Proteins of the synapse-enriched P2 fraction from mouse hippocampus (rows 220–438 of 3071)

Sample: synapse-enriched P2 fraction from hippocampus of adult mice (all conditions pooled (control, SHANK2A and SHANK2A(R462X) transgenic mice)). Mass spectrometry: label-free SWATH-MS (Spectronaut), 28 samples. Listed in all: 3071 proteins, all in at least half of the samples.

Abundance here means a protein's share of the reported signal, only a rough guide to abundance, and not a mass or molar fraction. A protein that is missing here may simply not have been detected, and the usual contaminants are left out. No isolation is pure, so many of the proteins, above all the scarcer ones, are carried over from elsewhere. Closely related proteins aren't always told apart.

rank	gene	name	abundance (%)	found_in
220	Map1a	Microtubule-associated protein 1A	0.082	28/28
221	Arf1/Arf3/Arf2	ADP-ribosylation factor 1	0.082	28/28
222	Septin6	Septin-6	0.081	28/28
223	Rmc1	Regulator of MON1-CCZ1 complex	0.081	27/28
224	Rps16	Small ribosomal subunit protein uS9	0.081	28/28
225	Rps9	Small ribosomal subunit protein uS4	0.081	28/28
226	Immt	MICOS complex subunit Mic60	0.081	28/28
227	Pgam1	Phosphoglycerate mutase 1	0.081	28/28
228	Lrrc8a	Volume-regulated anion channel subunit LRRC8A	0.081	28/28
229	Amph	Amphiphysin	0.081	28/28
230	Rpl22	Large ribosomal subunit protein eL22	0.08	28/28
231	Slc3a2	Amino acid transporter heavy chain SLC3A2	0.08	28/28
232	Wrn	Bifunctional 3'-5' exonuclease/ATP-dependent helicase WRN	0.08	28/28
233	Acot7	Cytosolic acyl coenzyme A thioester hydrolase	0.079	28/28
234	Aldh5a1	Succinate-semialdehyde dehydrogenase, mitochondrial	0.079	28/28
235	Ndufb10	NADH dehydrogenase [ubiquinone] 1 beta subcomplex subunit 10	0.079	28/28
236	Pygb	Glycogen phosphorylase, brain form	0.079	28/28
237	Apoo	MICOS complex subunit Mic26	0.078	28/28
238	Atp5pb	ATP synthase peripheral stalk subunit b, mitochondrial	0.078	28/28
239	Ap2b1	AP-2 complex subunit beta	0.078	28/28
240	Ank2	Ankyrin-2	0.078	28/28
241	Rab10	Ras-related protein Rab-10	0.078	28/28
242	Atp6v0c	V-type proton ATPase 16 kDa proteolipid subunit c	0.078	28/28
243	Mtnd1	NADH-ubiquinone oxidoreductase chain 1	0.078	28/28
244	Septin8	Septin-8	0.077	28/28
245	Napb	Beta-soluble NSF attachment protein	0.076	28/28
246	Tnr	Tenascin-R	0.076	28/28
247	Ndufs2	NADH dehydrogenase [ubiquinone] iron-sulfur protein 2, mitochondrial	0.075	28/28
248	Ina	Alpha-internexin	0.075	28/28
249	Napg	Gamma-soluble NSF attachment protein	0.075	28/28
250	Vamp2	Vesicle-associated membrane protein 2	0.074	28/28
251	Cycs	Cytochrome c, somatic	0.074	28/28
252	Atp2a2	Sarcoplasmic/endoplasmic reticulum calcium ATPase 2	0.072	28/28
253	Tubb4a	Tubulin beta-4A chain	0.072	28/28
254	Gap43	Neuromodulin	0.072	28/28
255	Poldip2	Polymerase delta-interacting protein 2	0.072	28/28
256	Rps6	Small ribosomal subunit protein eS6	0.071	28/28
257	Ndufa12	NADH dehydrogenase [ubiquinone] 1 alpha subcomplex subunit 12	0.071	28/28
258	Rap1b	Ras-related protein Rap-1b	0.07	28/28
259	Vsnl1	Visinin-like protein 1	0.07	28/28
260	Pfn1	Profilin-1	0.07	28/28
261	Opa1	Dynamin-like GTPase OPA1, mitochondrial	0.07	28/28
262	Pdia3	Protein disulfide-isomerase A3	0.07	28/28
263	Nckap1	Nck-associated protein 1	0.07	28/28
264	Actr3	Actin-related protein 3	0.07	28/28
265	Ppp3r1	Calcineurin subunit B type 1	0.07	28/28
266	Ahcyl1/Ahcyl2	S-adenosylhomocysteine hydrolase-like protein 1	0.069	28/28
267	Stum	Protein stum homolog	0.069	28/28
268	Tkt	Transketolase	0.068	28/28
269	Ppp2r1a	Serine/threonine-protein phosphatase 2A 65 kDa regulatory subunit A alpha isoform	0.068	28/28
270	Jam3	Junctional adhesion molecule C	0.068	28/28
271	Rack1	Small ribosomal subunit protein RACK1	0.068	28/28
272	Nipsnap1	Protein NipSnap homolog 1	0.067	28/28
273	Rplp0	Large ribosomal subunit protein uL10	0.066	28/28
274	Prdx4	Peroxiredoxin-4	0.066	28/28
275	Mapk1	Mitogen-activated protein kinase 1	0.066	28/28
276	Suclg1	Succinate--CoA ligase [ADP/GDP-forming] subunit alpha, mitochondrial	0.066	28/28
277	Hpca	Neuron-specific calcium-binding protein hippocalcin	0.066	28/28
278	Sod2	Superoxide dismutase [Mn], mitochondrial	0.065	28/28
279	Map1b	Microtubule-associated protein 1B	0.065	28/28
280	Lyst	Lysosomal-trafficking regulator	0.065	28/28
281	Gdi1	Rab GDP dissociation inhibitor alpha	0.064	28/28
282	Capza2	F-actin-capping protein subunit alpha-2	0.064	28/28
283	Ogdh	2-oxoglutarate dehydrogenase complex component E1	0.063	28/28
284	Hspa12a	Heat shock 70 kDa protein 12A	0.063	28/28
285	Ap2s1	AP-2 complex subunit sigma	0.063	28/28
286	Nefl	Neurofilament light polypeptide	0.063	28/28
287	Rplp2	Large ribosomal subunit protein P2	0.063	28/28
288	Atp2b2	Plasma membrane calcium-transporting ATPase 2	0.062	28/28
289	Vcp	Transitional endoplasmic reticulum ATPase	0.062	28/28
290	Lrrc40	Leucine-rich repeat-containing protein 40	0.062	28/28
291	Samm50	Sorting and assembly machinery component 50 homolog	0.062	28/28
292	Tppp	Tubulin polymerization-promoting protein	0.062	28/28
293	Dnm2	Dynamin-2	0.062	28/28
294	Rtn1	Reticulon-1	0.061	28/28
295	Rtn4	Reticulon-4	0.061	28/28
296	Dnm1l	Dynamin-1-like protein	0.06	28/28
297	Rps13	Small ribosomal subunit protein uS15	0.06	28/28
298	Idh3b	Isocitrate dehydrogenase [NAD] subunit, mitochondrial	0.06	28/28
299	Katnal1	Katanin p60 ATPase-containing subunit A-like 1	0.06	27/28
300	Echs1	Enoyl-CoA hydratase, mitochondrial	0.06	28/28
301	Mtnd4	NADH-ubiquinone oxidoreductase chain 4	0.059	28/28
302	Rps10	Small ribosomal subunit protein eS10	0.059	28/28
303	Uba1	Ubiquitin-like modifier-activating enzyme 1	0.059	28/28
304	Ppib	Peptidyl-prolyl cis-trans isomerase B	0.059	28/28
305	H4c1	Histone H4	0.059	28/28
306	Plcb3	1-phosphatidylinositol 4,5-bisphosphate phosphodiesterase beta-3	0.059	23/28
307	Vapa	Vesicle-associated membrane protein-associated protein A	0.058	28/28
308	Afg2a/Katnal2	ATPase family gene 2 protein homolog A	0.058	28/28
309	Grin1	Glutamate receptor ionotropic, NMDA 1	0.058	28/28
310	Auh	Methylglutaconyl-CoA hydratase, mitochondrial	0.058	28/28
311	Ndufb8	NADH dehydrogenase [ubiquinone] 1 beta subcomplex subunit 8, mitochondrial	0.058	28/28
312	Cntnap1	Contactin-associated protein 1	0.058	28/28
313	Capzb	F-actin-capping protein subunit beta	0.057	28/28
314	Lgi1	Leucine-rich glioma-inactivated protein 1	0.057	28/28
315	Dstn	Destrin	0.057	28/28
316	Dlg4	Disks large homolog 4	0.057	28/28
317	Oxct1	Succinyl-CoA:3-ketoacid coenzyme A transferase 1, mitochondrial	0.057	28/28
318	Hsp90aa1	Heat shock protein HSP 90-alpha	0.057	28/28
319	Cadm3	Cell adhesion molecule 3	0.056	28/28
320	Ywhag	14-3-3 protein gamma	0.055	28/28
321	Tmem65	Transmembrane protein 65	0.055	28/28
322	Ndufa2	NADH dehydrogenase [ubiquinone] 1 alpha subcomplex subunit 2	0.054	28/28
323	Eef2	Elongation factor 2	0.054	28/28
324	Anxa7	Annexin A7	0.054	28/28
325	Mtch2	Mitochondrial carrier homolog 2	0.054	28/28
326	Ndrg3	Protein NDRG3	0.054	28/28
327	Icam5	Intercellular adhesion molecule 5	0.054	28/28
328	Rps12	Small ribosomal subunit protein eS12	0.054	28/28
329	Prrt1	Proline-rich transmembrane protein 1	0.054	28/28
330	Rpl7	Large ribosomal subunit protein uL30	0.054	28/28
331	Gnai1	Guanine nucleotide-binding protein G(i) subunit alpha-1	0.053	28/28
332	Dpp6	A-type potassium channel modulatory protein DPP6	0.053	28/28
333	Rpl9	Large ribosomal subunit protein uL6	0.053	28/28
334	Prkce	Protein kinase C epsilon type	0.053	28/28
335	Rpl6	Large ribosomal subunit protein eL6	0.053	28/28
336	Rpl13	Large ribosomal subunit protein eL13	0.053	28/28
337	Anxa5	Annexin A5	0.053	28/28
338	C1qbp	Complement component 1 Q subcomponent-binding protein, mitochondrial	0.053	28/28
339	Bsn	Protein bassoon	0.053	28/28
340	Rpl27a	Large ribosomal subunit protein uL15	0.053	28/28
341	Hadhb	Trifunctional enzyme subunit beta, mitochondrial	0.052	28/28
342	Pfkm	ATP-dependent 6-phosphofructokinase, muscle type	0.052	28/28
343	Sdha	Succinate dehydrogenase [ubiquinone] flavoprotein subunit, mitochondrial	0.052	28/28
344	Maoa	Amine oxidase [flavin-containing] A	0.052	28/28
345	Rpsa	Small ribosomal subunit protein uS2	0.052	28/28
346	Gnaz	Guanine nucleotide-binding protein G(z) subunit alpha	0.052	28/28
347	Ndufa8	NADH dehydrogenase [ubiquinone] 1 alpha subcomplex subunit 8	0.052	28/28
348	Clta	Clathrin light chain	0.051	28/28
349	Mog	Myelin-oligodendrocyte glycoprotein	0.051	28/28
350	Coro1a	Coronin-1A	0.051	28/28
351	Arpc5l	Actin-related protein 2/3 complex subunit 5-like protein	0.051	28/28
352	Qdpr	Dihydropteridine reductase	0.051	28/28
353	Pgrmc1	Membrane-associated progesterone receptor component 1	0.051	28/28
354	Rps15a	Small ribosomal subunit protein uS8	0.051	28/28
355	Cct8	T-complex protein 1 subunit theta	0.05	28/28
356	Sv2b	Synaptic vesicle glycoprotein 2B	0.05	28/28
357	Agk	Acylglycerol kinase, mitochondrial	0.05	28/28
358	Ncan	Neurocan core protein	0.05	28/28
359	Stx1a	Syntaxin-1A	0.05	28/28
360	Rpl10a	Large ribosomal subunit protein uL1	0.05	28/28
361	Prxl2a	Peroxiredoxin-like 2A	0.049	28/28
362	Septin9	Septin-9	0.049	28/28
363	Ndufa5	NADH dehydrogenase [ubiquinone] 1 alpha subcomplex subunit 5	0.049	28/28
364	Rps18	Small ribosomal subunit protein uS13	0.049	28/28
365	Wdr1	WD repeat-containing protein 1	0.049	28/28
366	Rpl11	Large ribosomal subunit protein uL5	0.049	28/28
367	Anks1b	Ankyrin repeat and sterile alpha motif domain-containing protein 1B	0.049	28/28
368	Slc8a1	Sodium/calcium exchanger 1	0.049	28/28
369	Homer1	Homer protein homolog 1	0.049	28/28
370	Etfa	Electron transfer flavoprotein subunit alpha, mitochondrial	0.048	28/28
371	Hnrnpk	Heterogeneous nuclear ribonucleoprotein K	0.048	28/28
372	Ppp2cb	Serine/threonine-protein phosphatase 2A catalytic subunit beta isoform	0.048	28/28
373	Rpl18	Large ribosomal subunit protein eL18	0.048	28/28
374	Rpl34	Large ribosomal subunit protein eL34	0.048	21/28
375	Cadm1	Cell adhesion molecule 1	0.048	28/28
376	Gstm5	Glutathione S-transferase Mu 5	0.047	28/28
377	Pdhx	Pyruvate dehydrogenase protein X component, mitochondrial	0.047	28/28
378	Ube2n	Ubiquitin-conjugating enzyme E2 N	0.047	28/28
379	Igsf8	Immunoglobulin superfamily member 8	0.047	28/28
380	Scamp5	Secretory carrier-associated membrane protein 5	0.047	28/28
381	Etfb	Electron transfer flavoprotein subunit beta	0.047	28/28
382	Baiap2	BAR/IMD domain-containing adapter protein 2	0.046	28/28
383	Gnas	Guanine nucleotide-binding protein G(s) subunit alpha isoforms short	0.046	28/28
384	Rab14	Ras-related protein Rab-14	0.046	28/28
385	Rpl4	Large ribosomal subunit protein uL4	0.046	28/28
386	Nrxn3	Neurexin-3	0.046	28/28
387	Gnaq	Guanine nucleotide-binding protein G(q) subunit alpha	0.046	28/28
388	Letm1	Mitochondrial proton/calcium exchanger protein	0.046	28/28
389	Napa	Alpha-soluble NSF attachment protein	0.046	28/28
390	Sec13	Protein SEC13 homolog	0.045	28/28
391	Gpr37l1	G-protein coupled receptor 37-like 1	0.045	28/28
392	Synj1	Synaptojanin-1	0.045	28/28
393	Rap1a	Ras-related protein Rap-1A	0.045	28/28
394	Idh2	Isocitrate dehydrogenase [NADP], mitochondrial	0.044	28/28
395	Adam22	Disintegrin and metalloproteinase domain-containing protein 22	0.044	28/28
396	Pabpc1	Polyadenylate-binding protein 1	0.044	28/28
397	Slc6a1	Sodium- and chloride-dependent GABA transporter 1	0.044	28/28
398	Rpl13a	Large ribosomal subunit protein uL13	0.043	28/28
399	Atp5mk	ATP synthase F(0) complex subunit k, mitochondrial	0.043	28/28
400	Rab6a	Ras-related protein Rab-6A	0.043	28/28
401	Pc	Pyruvate carboxylase, mitochondrial	0.043	28/28
402	Ppp1cc	Serine/threonine-protein phosphatase PP1-gamma catalytic subunit	0.043	28/28
403	Rpl26	Large ribosomal subunit protein uL24	0.043	28/28
404	Dlg2	Disks large homolog 2	0.043	28/28
405	Rap2b	Ras-related protein Rap-2b	0.043	28/28
406	Rtn3	Reticulon-3	0.042	28/28
407	Pacsin1	Protein kinase C and casein kinase substrate in neurons protein 1	0.042	28/28
408	Cyfip2	Cytoplasmic FMR1-interacting protein 2	0.042	28/28
409	Hnrnpa2b1	Heterogeneous nuclear ribonucleoproteins A2/B1	0.042	28/28
410	Cdipt	CDP-diacylglycerol--inositol 3-phosphatidyltransferase	0.042	28/28
411	Ran/Rasl2-9	GTP-binding nuclear protein Ran	0.042	28/28
412	Ndufb9	NADH dehydrogenase [ubiquinone] 1 beta subcomplex subunit 9	0.042	28/28
413	Ddah1	N(G),N(G)-dimethylarginine dimethylaminohydrolase 1	0.042	28/28
414	Nefm	Neurofilament medium polypeptide	0.042	28/28
415	Kras	GTPase KRas	0.041	28/28
416	Cand1	Cullin-associated NEDD8-dissociated protein 1	0.041	28/28
417	Sfxn5	Sideroflexin-5	0.041	28/28
418	Wasf1	Actin-binding protein WASF1	0.041	28/28
419	Ap1b1	AP-1 complex subunit beta-1	0.041	28/28
420	Kcnab2	Voltage-gated potassium channel subunit beta-2	0.041	28/28
421	Rpl27	Large ribosomal subunit protein eL27	0.041	28/28
422	Rpl12	Large ribosomal subunit protein uL11	0.04	28/28
423	Rala	Ras-related protein Ral-A	0.04	28/28
424	Ttyh1	Protein tweety homolog 1	0.04	28/28
425	Sptbn2	Spectrin beta chain	0.04	28/28
426	Vps35	Vacuolar protein sorting-associated protein 35	0.04	28/28
427	Pfkp	ATP-dependent 6-phosphofructokinase, platelet type	0.04	28/28
428	Atp8a1	Phospholipid-transporting ATPase IA	0.04	28/28
429	Gstp1/Gstp2	Glutathione S-transferase P 1	0.039	28/28
430	Pfkl	ATP-dependent 6-phosphofructokinase, liver type	0.039	28/28
431	Cyb5r3	NADH-cytochrome b5 reductase 3	0.039	28/28
432	Arpc5	Actin-related protein 2/3 complex subunit 5	0.039	28/28
433	Sdhc	Succinate dehydrogenase cytochrome b560 subunit, mitochondrial	0.039	28/28
434	Picalm	Phosphatidylinositol-binding clathrin assembly protein	0.039	28/28
435	P4hb	Protein disulfide-isomerase	0.039	28/28
436	Slc12a5	Solute carrier family 12 member 5	0.038	28/28
437	Nrcam	Neuronal cell adhesion molecule	0.038	28/28
438	Gda	Guanine deaminase	0.038	28/28